## Protein PLM2 (PLM2), Saccharomyces cerevisiae

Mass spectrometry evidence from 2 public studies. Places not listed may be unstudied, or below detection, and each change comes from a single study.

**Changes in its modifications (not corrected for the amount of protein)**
• S109 phosphorylation (Q04383): nitrogen starvation vs exponential growth, wild type [Saccharomyces cerevisiae wild-type cells grown in synthetic dextrose complete medium]: 2.7-fold lower (n=6)
• S295 phosphorylation (Q04383): rim15 deletion vs wild type, both treated with rapamycin for 1 h [Saccharomyces cerevisiae cells grown in synthetic dextrose complete medium]: 8.2-fold lower (n=3)
• S302 phosphorylation (Q04383): rim15 deletion vs wild type, both treated with rapamycin for 1 h [Saccharomyces cerevisiae cells grown in synthetic dextrose complete medium]: 7.5-fold lower (n=3)
• S320 phosphorylation (Q04383): nitrogen starvation vs exponential growth, wild type [Saccharomyces cerevisiae wild-type cells grown in synthetic dextrose complete medium]: 1.7-fold lower (n=6)
• S352 phosphorylation (Q04383): nitrogen starvation vs exponential growth, wild type [Saccharomyces cerevisiae wild-type cells grown in synthetic dextrose complete medium]: 7-fold lower (n=6)
• S354 phosphorylation (Q04383): nitrogen starvation vs exponential growth, wild type [Saccharomyces cerevisiae wild-type cells grown in synthetic dextrose complete medium]: 3-fold lower (n=6)
• S384 phosphorylation (Q04383): nitrogen starvation vs exponential growth, wild type [Saccharomyces cerevisiae wild-type cells grown in synthetic dextrose complete medium]: 2.1-fold lower (n=6)
• S74 phosphorylation (Q04383): nitrogen starvation vs exponential growth, wild type [Saccharomyces cerevisiae wild-type cells grown in synthetic dextrose complete medium]: 2.2-fold lower (n=6)
• S78 phosphorylation (Q04383): nitrogen starvation vs exponential growth, wild type [Saccharomyces cerevisiae wild-type cells grown in synthetic dextrose complete medium]: 2.4-fold lower (n=6)
• T284 phosphorylation (Q04383): rapamycin for 1 h vs untreated, in npr1 deletion cells [Saccharomyces cerevisiae cells grown in synthetic dextrose complete medium]: 1.7-fold lower (n=3)
• T321 phosphorylation (Q04383): nitrogen starvation vs exponential growth, wild type [Saccharomyces cerevisiae wild-type cells grown in synthetic dextrose complete medium]: 1.9-fold lower (n=6)
• T340 phosphorylation (Q04383): rim15 deletion vs wild type, both treated with rapamycin for 1 h [Saccharomyces cerevisiae cells grown in synthetic dextrose complete medium]: 6-fold lower (n=3)
• T340 phosphorylation (Q04383): nitrogen starvation vs exponential growth, wild type [Saccharomyces cerevisiae wild-type cells grown in synthetic dextrose complete medium]: 3.8-fold lower (n=6)